# Rattus norvegicus Cytochrome c oxidase assembly homolog COX15 (Cox15)

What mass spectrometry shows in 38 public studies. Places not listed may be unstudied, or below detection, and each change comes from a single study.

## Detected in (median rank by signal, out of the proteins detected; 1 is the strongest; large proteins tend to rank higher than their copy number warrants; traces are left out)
- INS-1E cells  #1600 of 10000 (1 study)
- kidney tubules  #1300 of 5900 (1 study)
- heart  #1400 of 4600 (5 studies, 1200 to 2300)
- heart left ventricle  #1300 of 3300 (4 studies, 1100 to 1400)
- kidney  #2000 of 7600 (2 studies, 1700 to 2400)
- glomerulus  #1900 of 6200 (1 study)
- biotube graft  #1100 of 1600 (1 study)
- left ventricle  #2000 of 5400 (1 study)
- primitive heart tube  #2400 of 7100 (1 study)
- right ventricle  #2200 of 5300 (1 study)
- bone marrow mesenchymal stromal cells  #2600 of 7300 (1 study)
- cultured neuronal cells  #2400 of 6300 (1 study)
- PC12 cells  #1800 of 3600 (1 study)
- right atrium  #2400 of 5700 (1 study)
- heart primordium  #2700 of 7200 (1 study)
- left atrium  #2400 of 5600 (1 study)
- R28 cells  #2100 of 4200 (1 study)
- spinal cord  #2900 of 6700 (2 studies, 2300 to 3400)
- liver  #2300 of 4100 (3 studies, 2100 to 2500)
- hippocampus  #3200 of 6800 (4 studies, 2700 to 3800)
- cardiomyocytes  #2600 of 4700 (2 studies)
- atrial cardiomyocytes  #2800 of 4400 (1 study)
- prostate  #2600 of 3900 (1 study)
- NR8383 cells  #3600 of 6000 (1 study)
- INS-1 cells  #3200 of 4600 (1 study)
- neurointermediate lobe of pituitary  #4300 of 7400 (2 studies, 4000 to 4700)

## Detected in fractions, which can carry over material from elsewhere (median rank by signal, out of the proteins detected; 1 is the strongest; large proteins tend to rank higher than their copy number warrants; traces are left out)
- INS-1E cells, membranes  #690 of 9300 (1 study)
- L6 myoblasts, membranes  #1100 of 6200 (1 study)
- INS-1E cells, nucleus  #1400 of 9300 (1 study)

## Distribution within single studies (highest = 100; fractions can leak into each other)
- fractions of INS-1E cells: membranes 100, nucleus 54, whole 37

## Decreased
- Tbx18 transduction vs GFP transduction — neonatal rat ventricular myocytes in culture — 1.4-fold (n=5)

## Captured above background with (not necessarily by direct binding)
- UV crosslinking vs no UV, after pacSph labelling — streptavidin pull-downs of pacSph-labelled sphingolipid-protein complexes from Sgpl1-knockout rat Ins1E cells — 5.8-fold (n=4, technical repeats)

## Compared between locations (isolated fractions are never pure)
- membrane fraction vs total lysate — Rattus norvegicus INS-1E cells — 2.2-fold higher (n=3)